**Dirigent protein (LOC_Os11g07670) in Oryza sativa [Q53NP8]**

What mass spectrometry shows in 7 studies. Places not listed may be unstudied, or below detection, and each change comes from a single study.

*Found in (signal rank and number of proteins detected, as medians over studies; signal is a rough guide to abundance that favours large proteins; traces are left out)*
- leaf (Oryza sativa with Magnaporthe oryzae)  rank 170 of 2300 (1 study)
- shoot (Oryza sativa with Rhizoctonia solani)  rank 610 of 4300 (1 study)
- shoot  rank 620 of 4300 (1 study)
- leaf  rank 1500 of 7500 (5 studies, 360 to 2000)
- seedling  rank 1700 of 4200 (1 study)

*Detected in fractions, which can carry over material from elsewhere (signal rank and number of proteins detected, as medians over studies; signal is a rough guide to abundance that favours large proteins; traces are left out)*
- shoot, extracellular vesicles  rank 710 of 3900 (1 study)

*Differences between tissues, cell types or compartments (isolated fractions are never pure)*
- seed vs leaf, in Oryza sativa: 9.5x lower (n=3)